**Small polar metabolites in raw black turtle beans (Phaseolus vulgaris)**

Black turtle beans bought at grocery stores were freeze-dried without cooking, ground to powder and profiled by liquid chromatography–mass spectrometry in positive ion mode. This method targets small hydrophilic compounds such as amino acids, amines, vitamins and nucleosides.

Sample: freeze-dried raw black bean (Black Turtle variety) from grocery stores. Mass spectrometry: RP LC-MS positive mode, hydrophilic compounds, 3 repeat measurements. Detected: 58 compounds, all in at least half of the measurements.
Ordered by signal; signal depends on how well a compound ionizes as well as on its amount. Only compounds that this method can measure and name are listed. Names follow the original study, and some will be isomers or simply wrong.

molecule,detected in
Pipecolic acid,3/3
Trigonelline,3/3
Choline,3/3
Arginine,3/3
gamma-Glutamylleucine,3/3
Aspartic acid,3/3
Proline,3/3
Nicotianamine,3/3
Glycerophosphocholine,3/3
Phosphate,3/3
Tryptophan,3/3
Methionine,3/3
N-Methylleucine,3/3
Adenosine,3/3
Hercynine (tentative),3/3
S-Methylcysteine,3/3
N-Monomethylarginine,3/3
beta-Alanine,3/3
Methylphosphate,3/3
Deoxycarnitine,3/3
4-Guanidinobutanoic acid,3/3
Glycine,3/3
Glycerophosphoethanolamine,3/3
Nicotinic acid riboside,3/3
Nicotinic acid,3/3
"N,N,N-Trimethyl-alanylproline betaine",3/3
Glutamic acid gamma-methyl ester,3/3
Hydroxyproline,3/3
1-Methyladenine,3/3
Glucosaminic acid,3/3
N-Acetylglutamic acid,3/3
Pyridoxine,3/3
2-Hydroxyglutaric acid,3/3
Thiamine,3/3
gamma-Glutamylhistidine,3/3
gamma-Glutamylcysteine,3/3
Nicotinamide,3/3
gamma-Glutamylalanine,3/3
Hydroxymethylpyrimidine,3/3
Cytosine,3/3
beta-Guanidinopropionic acid,3/3
Carboxyethyl-GABA,3/3
Saccharopine,3/3
5'-Methylthioadenosine,3/3
N-Acetylarginine,3/3
Ergothioneine,3/3
Thioproline,3/3
Imidazoleacetic acid,3/3
N-Acetylserine,3/3
N-Acetylasparagine,3/3
Imidazolelactic acid,3/3
2'-Deoxyadenosine,3/3
N-Acetylhistidine,3/3
Methionine sulfone,3/3
Kynurenine,3/3
2-Aminoheptanoic acid,2/3
Glycerophosphoserine (tentative),2/3
Cysteinesulfinic acid,2/3

Pipecolic acid, a lysine breakdown product long known from Phaseolus seeds, stands far ahead of everything else, followed by trigonelline and choline.